# At5g50170 (C2 and GRAM domain-containing protein At5g50170), Arabidopsis thaliana

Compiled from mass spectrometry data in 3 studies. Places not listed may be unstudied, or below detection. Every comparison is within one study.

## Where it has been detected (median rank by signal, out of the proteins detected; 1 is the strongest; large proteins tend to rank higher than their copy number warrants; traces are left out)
• seed; #2700 of 7800 (1 study)
• whole plant; #4600 of 10000 (1 study)

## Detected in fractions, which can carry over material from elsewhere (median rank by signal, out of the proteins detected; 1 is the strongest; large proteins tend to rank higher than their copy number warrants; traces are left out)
• seed, monosomes; #1200 of 6300 (1 study)
• seed, polysomes; #1100 of 5300 (1 study)

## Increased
• seeds of Arabidopsis thaliana accession Cvi-0 vs seeds of Arabidopsis thaliana accession Col-0; Cvi-0 vs Col-0, imbibed seeds, monosomal fraction: 8.1-fold (n=3)
• seeds of Arabidopsis thaliana accession Cvi-0 vs seeds of Arabidopsis thaliana accession Col-0; Cvi-0 vs Col-0, imbibed seeds, polysomal fraction: 4.6-fold (n=3)

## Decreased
• seeds of Arabidopsis thaliana accession Col-0; imbibed (48 h) vs after-ripened seeds, monosomal fraction: 24-fold (n=3)
• seeds of Arabidopsis thaliana accession Col-0; imbibed (48 h) vs freshly harvested seeds, polysomal fraction: 8.6-fold (n=3)
• seeds of Arabidopsis thaliana accession Cvi-0; imbibed (48 h) vs after-ripened seeds, monosomal fraction: 3-fold (n=3)